== Antigen peptide transporter 2 (TAP2C), Rattus norvegicus ==

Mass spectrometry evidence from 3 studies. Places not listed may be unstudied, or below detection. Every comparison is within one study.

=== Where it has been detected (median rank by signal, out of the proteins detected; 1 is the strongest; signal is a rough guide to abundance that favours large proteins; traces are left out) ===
- biotube graft | rank 980 of 1600 (1 study)
- prostate | rank 2100 of 3900 (1 study)
- liver | rank 2300 of 3500 (1 study)